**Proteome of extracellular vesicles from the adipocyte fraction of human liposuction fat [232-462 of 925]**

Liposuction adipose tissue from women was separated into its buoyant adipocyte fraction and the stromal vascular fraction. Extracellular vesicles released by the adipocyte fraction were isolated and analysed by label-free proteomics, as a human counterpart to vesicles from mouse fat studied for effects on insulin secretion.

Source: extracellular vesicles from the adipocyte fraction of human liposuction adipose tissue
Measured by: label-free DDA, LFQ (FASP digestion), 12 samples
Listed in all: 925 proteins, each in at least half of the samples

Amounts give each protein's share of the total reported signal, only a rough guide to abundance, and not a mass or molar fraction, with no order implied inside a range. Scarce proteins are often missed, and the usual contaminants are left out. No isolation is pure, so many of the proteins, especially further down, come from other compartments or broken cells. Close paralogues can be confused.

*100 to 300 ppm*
symbol	protein	known location
A1BG	Alpha-1B-glycoprotein	secreted
ABCA8	ABC-type organic anion transporter ABCA8	cell membrane and basolateral cell membrane
ABHD15	Protein ABHD15	secreted
AKR1C2/AKR1C1	Aldo-keto reductase family 1 member C2	cytoplasm and cytosol
ALDH16A1	Aldehyde dehydrogenase family 16 member A1	
ALDOA	Fructose-bisphosphate aldolase A	cytoplasm and myofibril
ANO10	Anoctamin-10	cell membrane
ANO6	Anoctamin-6	cell membrane
ANPEP	Aminopeptidase N	cell membrane
AP2M1	AP-2 complex subunit mu	cell membrane and membrane
APCS	Serum amyloid P-component	secreted
APOA2	Apolipoprotein A-II	secreted
APOC3	Apolipoprotein C-III	secreted
APOE	Apolipoprotein E	secreted and extracellular space
APOM	Apolipoprotein M	secreted
ARF1/ARF3/ARF5	ADP-ribosylation factor 1	Golgi and synapse
ARG1	Arginase-1	cytoplasm and cytoplasmic granule
ARL8B	ADP-ribosylation factor-like protein 8B	late endosome membrane and lysosome
ATL3	Atlastin-3	endoplasmic reticulum
ATP1B3	Sodium/potassium-transporting ATPase subunit beta-3	apical cell membrane and basolateral cell membrane
ATP5MF	ATP synthase F(0) complex subunit f, mitochondrial	mitochondrion
ATP5PB	ATP synthase peripheral stalk subunit b, mitochondrial	mitochondrion
ATP6V0A1	V-type proton ATPase 116 kDa subunit a 1	cytoplasmic vesicle and clathrin-coated vesicle membrane
ATP6V0D1	V-type proton ATPase subunit d 1	membrane and lysosome
AZGP1	Zinc-alpha-2-glycoprotein	secreted
BCAP29	B-cell receptor-associated protein 29	endoplasmic reticulum
BLMH	Bleomycin hydrolase	cytoplasm and cytoplasmic granule
BST1	ADP-ribosyl cyclase/cyclic ADP-ribose hydrolase 2	cell membrane
C4A	Complement C4-A	secreted and synapse
CA4	Carbonic anhydrase 4	cell membrane
CALU	Calumenin	endoplasmic reticulum and Golgi
CAT	Catalase	peroxisome
CD163	Scavenger receptor cysteine-rich type 1 protein M130	secreted and cell membrane
CD34	Hematopoietic progenitor cell antigen CD34	membrane
CD44	CD44 antigen	cell membrane and cell projection
CD55	Complement decay-accelerating factor	cell membrane and secreted
CD5L	CD5 antigen-like	secreted and cytoplasm
CD63	CD63 antigen	cell membrane and lysosome
CDC42	Cell division control protein 42 homolog	cell membrane and cytoplasm
CDH13	Cadherin-13	cell membrane and cytoplasm
COX4I1	Cytochrome c oxidase subunit 4 isoform 1, mitochondrial	mitochondrion
CTSD	Cathepsin D	lysosome and melanosome
DHRS7	Dehydrogenase/reductase SDR family member 7	endoplasmic reticulum
DLAT	Dihydrolipoyllysine-residue acetyltransferase component of pyruvate dehydrogenase complex, mitochondrial	mitochondrion
DNAJC13	DnaJ homolog subfamily C member 13	early endosome and early endosome membrane
DPM1	Dolichol-phosphate mannosyltransferase subunit 1	endoplasmic reticulum
EGFR	Epidermal growth factor receptor	cell membrane and endoplasmic reticulum
ELOVL5	Very long chain fatty acid elongase 5	endoplasmic reticulum and cell projection
EMC1	ER membrane protein complex subunit 1	endoplasmic reticulum
ENO1	Alpha-enolase	cytoplasm and cell membrane
ETFDH	Electron transfer flavoprotein-ubiquinone oxidoreductase, mitochondrial	mitochondrion
F11R	Junctional adhesion molecule A	cell junction and tight junction
FABP5	Fatty acid-binding protein 5	cytoplasm and nucleus
FBN2	Fibrillin-2	secreted and extracellular space
FHL1	Four and a half LIM domains protein 1	cytoplasm and nucleus
FLNA	Filamin-A	cytoplasm and cell cortex
FOLR2	Folate receptor beta	cell membrane and secreted
GLIPR2	Golgi-associated plant pathogenesis-related protein 1	Golgi
GNA13	Guanine nucleotide-binding protein subunit alpha-13	cell membrane and melanosome
GNAI3	Guanine nucleotide-binding protein G(i) subunit alpha-3	cytoplasm and cell membrane
GNG2	Guanine nucleotide-binding protein G(I)/G(S)/G(O) subunit gamma-2	cell membrane
GPD1	Glycerol-3-phosphate dehydrogenase [NAD(+)], cytoplasmic	cytoplasm
GSN	Gelsolin	cytoplasm and cytoskeleton
GYPA	Glycophorin-A	cell membrane
HACD2	Very-long-chain (3R)-3-hydroxyacyl-CoA dehydratase 2	endoplasmic reticulum
HEPACAM	Hepatic and glial cell adhesion molecule	cytoplasm and cell membrane
HLA-DRA	HLA class II histocompatibility antigen, DR alpha chain	cell membrane and endoplasmic reticulum
HLA-DRB1	HLA class II histocompatibility antigen, DRB1 beta chain	cell membrane and endoplasmic reticulum
HP	Haptoglobin	secreted
HPX	Hemopexin	secreted
HSPA1B/HSPA1A	Heat shock 70 kDa protein 1B	cytoplasm and cytoskeleton
HSPA8	Heat shock cognate 71 kDa protein	cytoplasm and melanosome
IGHG2	Immunoglobulin heavy constant gamma 2	secreted and cell membrane
IGHV3-72	Immunoglobulin heavy variable 3-72	secreted and cell membrane
ITGA6	Integrin alpha-6	cell membrane
ITGB3	Integrin beta-3	cell membrane and cell projection
LAMP2	Lysosome-associated membrane glycoprotein 2	lysosome and endosome membrane
LDHA	L-lactate dehydrogenase A chain	cytoplasm
LIPE	Hormone-sensitive lipase	cell membrane and membrane
LNPK	Endoplasmic reticulum junction formation protein lunapark	endoplasmic reticulum
MEST	Mesoderm-specific transcript homolog protein	endoplasmic reticulum
MFGE8	Lactadherin	membrane and secreted
MME	Neprilysin	cell membrane
MPP1	55 kDa erythrocyte membrane protein	cell membrane and cell projection
MSN	Moesin	cell membrane and cytoplasm
MT-CO2	Cytochrome c oxidase subunit 2	mitochondrion
MTARC1	Mitochondrial amidoxime-reducing component 1	mitochondrion and membrane
MTCH2	Mitochondrial carrier homolog 2	mitochondrion
MYADM	Myeloid-associated differentiation marker	membrane
MYH10	Myosin-10	cell projection and lamellipodium
NAPA	Alpha-soluble NSF attachment protein	cell membrane
NNT	NAD(P) transhydrogenase, mitochondrial	mitochondrion
NOMO2/NOMO1/NOMO3	BOS complex subunit NOMO2	endoplasmic reticulum
NPTN	Neuroplastin	cell membrane and postsynaptic density
NUCB1	Nucleobindin-1	Golgi and cytoplasm
PC	Pyruvate carboxylase, mitochondrial	mitochondrion
PDIA6	Protein disulfide-isomerase A6	endoplasmic reticulum and cell membrane
PHB1	Prohibitin 1	mitochondrion and nucleus
PHB2	Prohibitin-2	mitochondrion and cytoplasm
PLPP1	Phospholipid phosphatase 1	cell membrane and apical cell membrane
PON2	Serum paraoxonase/arylesterase 2	membrane
PRDX1	Peroxiredoxin-1	cytoplasm and melanosome
PRDX6	Peroxiredoxin-6	cytoplasm and lysosome
PREB	Guanine nucleotide-exchange factor SEC12	endoplasmic reticulum and nucleus
PSAP	Prosaposin	lysosome and secreted
RAB14	Ras-related protein Rab-14	recycling endosome and early endosome membrane
RAB18	Ras-related protein Rab-18	endoplasmic reticulum and Golgi
RAB1A	Ras-related protein Rab-1A	Golgi and endoplasmic reticulum
RAB2A/RAB2B	Ras-related protein Rab-2A	endoplasmic reticulum and melanosome
RAB5C	Ras-related protein Rab-5C	cell membrane and early endosome membrane
RAB7A	Ras-related protein Rab-7a	cytoplasmic vesicle and phagosome membrane
RAP1A	Ras-related protein Rap-1A	cell membrane and cytoplasm
RAP2B	Ras-related protein Rap-2b	recycling endosome membrane
RHAG	Ammonium transporter Rh type A	membrane
RPL10A	Large ribosomal subunit protein uL1	cytoplasm
RPL18	Large ribosomal subunit protein eL18	cytoplasm and cytosol
RPL18A	Large ribosomal subunit protein eL20	cytoplasm
RPL6	Large ribosomal subunit protein eL6	cytoplasm and cytosol
RPL7A	Large ribosomal subunit protein eL8	cytoplasm
RPLP0/RPLP0P6	Large ribosomal subunit protein uL10	nucleus and cytoplasm
RPS16	Small ribosomal subunit protein uS9	cytoplasm and nucleus
RPS17	Small ribosomal subunit protein eS17	cytoplasm and nucleus
RPS18	Small ribosomal subunit protein uS13	cytoplasm
RPS20	Small ribosomal subunit protein uS10	cytoplasm
RPS23	Small ribosomal subunit protein uS12	cytoplasm and cytosol
RPS24	Small ribosomal subunit protein eS24	cytoplasm and nucleus
RPS25	Small ribosomal subunit protein eS25	cytoplasm
RPS6	Small ribosomal subunit protein eS6	cytoplasm and nucleus
S100A11	Protein S100-A11	cytoplasm and nucleus
S100A8	Protein S100-A8	secreted and cytoplasm
S100A9	Protein S100-A9	secreted and cytoplasm
SACM1L	Phosphatidylinositol-3-phosphatase SAC1	endoplasmic reticulum and Golgi
SCCPDH	Saccharopine dehydrogenase-like oxidoreductase	
SCD	Stearoyl-CoA desaturase	endoplasmic reticulum
SLC25A1	Tricarboxylate transport protein, mitochondrial	mitochondrion
SLC25A3	Solute carrier family 25 member 3	mitochondrion
SPTBN1	Spectrin beta chain, non-erythrocytic 1	cytoplasm and cytoskeleton
STT3A	Dolichyl-diphosphooligosaccharide--protein glycosyltransferase subunit STT3A	endoplasmic reticulum
THEM6	Protein THEM6	secreted
THY1	Thy-1 membrane glycoprotein	cell membrane
TM9SF3	Transmembrane 9 superfamily member 3	membrane
TMED5	Transmembrane emp24 domain-containing protein 5	endoplasmic reticulum and Golgi
TMEM109	Voltage-gated monoatomic cation channel TMEM109	nucleus and endoplasmic reticulum
TMEM205	Transmembrane protein 205	membrane
TMX3	Protein disulfide-isomerase TMX3	endoplasmic reticulum
TPP2	Tripeptidyl-peptidase 2	cytoplasm and nucleus
TRARG1	Trafficking regulator of GLUT4 1	cell membrane and endomembrane system
TSPO	Translocator protein	mitochondrion
TXN	Thioredoxin	nucleus and cytoplasm
TXNDC5	Thioredoxin domain-containing protein 5	endoplasmic reticulum
UGGT1	UDP-glucose:glycoprotein glucosyltransferase 1	endoplasmic reticulum
VDAC3	Non-selective voltage-gated ion channel VDAC3	mitochondrion and membrane
VIM	Vimentin	cytoplasm and cytoskeleton
VLDLR	Very low-density lipoprotein receptor	cell membrane and membrane
YWHAE	14-3-3 protein epsilon	nucleus and cytoplasm
YWHAZ	14-3-3 protein zeta/delta	cytoplasm and melanosome

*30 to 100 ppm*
symbol	description	known location
ABCB6	ATP-binding cassette sub-family B member 6	cell membrane and mitochondrion
AMBP	Protein AMBP	secreted and endoplasmic reticulum
APOB	Apolipoprotein B-100	cytoplasm and secreted
CD99	CD99 antigen	membrane
CDIPT	CDP-diacylglycerol--inositol 3-phosphatidyltransferase	endoplasmic reticulum and cell membrane
CLU	Clusterin	secreted and cytoplasm
CRELD1	Protein disulfide isomerase CRELD1	membrane
CSNK2A1/CSNK2A3	Casein kinase II subunit alpha	nucleus
CYC1	Cytochrome c1, heme protein, mitochondrial	mitochondrion
CYP20A1	Cytochrome P450 20A1	membrane
DAD1	Dolichyl-diphosphooligosaccharide--protein glycosyltransferase subunit DAD1	endoplasmic reticulum
DDR2	Discoidin domain-containing receptor 2	cell membrane
DERA	Deoxyribose-phosphate aldolase	cytoplasm and cytoplasmic granule
DERL1	Derlin-1	endoplasmic reticulum
DHRS1	Dehydrogenase/reductase SDR family member 1	endoplasmic reticulum
DHRS7B	Dehydrogenase/reductase SDR family member 7B	endoplasmic reticulum
ENDOD1	Endonuclease domain-containing 1 protein	secreted
EPB41L3	Band 4.1-like protein 3	cytoplasm and cytoskeleton
ESYT2	Extended synaptotagmin-2	cell membrane and endoplasmic reticulum
GALNT2	Polypeptide N-acetylgalactosaminyltransferase 2	Golgi and secreted
GGT5	Glutathione hydrolase 5 proenzyme	membrane
GSDMA	Gasdermin-A	cytoplasm and perinuclear region
H6PD	GDH/6PGL endoplasmic bifunctional protein	endoplasmic reticulum
HLA-C	HLA class I histocompatibility antigen, C alpha chain	cell membrane and endoplasmic reticulum
HSP90AA1	Heat shock protein HSP 90-alpha	nucleus and cytoplasm
ITGB2	Integrin beta-2	cell membrane and membrane raft
ITGB5	Integrin beta-5	cell membrane
KDSR	3-ketodihydrosphingosine reductase	endoplasmic reticulum
LDHB	L-lactate dehydrogenase B chain	cytoplasm and mitochondrion
LGALS3	Galectin-3	cytoplasm and nucleus
LGALS7	Galectin-7	cytoplasm and nucleus
LMAN2L	VIP36-like protein	endoplasmic reticulum and Golgi
LRPPRC	Leucine-rich PPR motif-containing protein, mitochondrial	mitochondrion and nucleus
MPDU1	Mannose-P-dolichol utilization defect 1 protein	membrane
MYL12A/MYL12B	Myosin regulatory light chain 12A	
MYL6	Myosin light polypeptide 6	
NCLN	BOS complex subunit NCLN	endoplasmic reticulum
NT5E	5'-nucleotidase	cell membrane
OPA1	Dynamin-like GTPase OPA1, mitochondrial	mitochondrion
PBXIP1	Pre-B-cell leukemia transcription factor-interacting protein 1	cytoplasm and cytoskeleton
PDGFRB	Platelet-derived growth factor receptor beta	cell membrane and cytoplasmic vesicle
PDIA4	Protein disulfide-isomerase A4	endoplasmic reticulum and melanosome
PKM	Pyruvate kinase PKM	cytoplasm and nucleus
PON1	Serum paraoxonase/arylesterase 1	secreted and extracellular space
PSMA5	Proteasome subunit alpha type-5	cytoplasm and nucleus
RAB10	Ras-related protein Rab-10	cytoplasmic vesicle membrane and Golgi
RER1	Protein RER1	Golgi
RPL11	Large ribosomal subunit protein uL5	nucleus and nucleolus
RPL15	Large ribosomal subunit protein eL15	cytoplasm
RPL3	Large ribosomal subunit protein uL3	nucleus and nucleolus
RPL7	Large ribosomal subunit protein uL30	cytoplasm
RPS26/RPS26P11	Small ribosomal subunit protein eS26	cytoplasm and cytosol
RPS27	Small ribosomal subunit protein eS27	cytoplasm and nucleus
RPSA	Small ribosomal subunit protein uS2	cell membrane and cytoplasm
S100A4	Protein S100-A4	secreted and nucleus
SEC61A1	Protein transport protein Sec61 subunit alpha isoform 1	endoplasmic reticulum
SERPINA1	Alpha-1-antitrypsin	secreted and endoplasmic reticulum
SGCD	Delta-sarcoglycan	cell membrane and sarcolemma
SLC16A7	Monocarboxylate transporter 2	cell membrane and basolateral cell membrane
SLC19A3	Thiamine transporter 2	membrane
SLC1A3	Excitatory amino acid transporter 1	cell membrane
SLC1A5	Neutral amino acid transporter B(0)	cell membrane and melanosome
SLC44A2	Choline transporter-like protein 2	cell membrane and mitochondrion
SPARC	SPARC	secreted and extracellular space
SPCS2	Signal peptidase complex subunit 2	endoplasmic reticulum
SPTAN1	Spectrin alpha chain, non-erythrocytic 1	cytoplasm and cytoskeleton
SSR4	Translocon-associated protein subunit delta	endoplasmic reticulum
TGOLN2	Trans-Golgi network integral membrane protein 2	cell membrane and Golgi
TM7SF2	Delta(14)-sterol reductase TM7SF2	microsome membrane and endoplasmic reticulum
TM9SF4	Transmembrane 9 superfamily member 4	membrane and Golgi
TMEM87A	Transmembrane protein 87A	cell membrane and Golgi
TPM3	Tropomyosin alpha-3 chain	cytoplasm and cytoskeleton
XRCC6	X-ray repair cross-complementing protein 6	nucleus and chromosome
YIPF6	Protein YIPF6	Golgi
ZMPSTE24	CAAX prenyl protease 1 homolog	endoplasmic reticulum and nucleus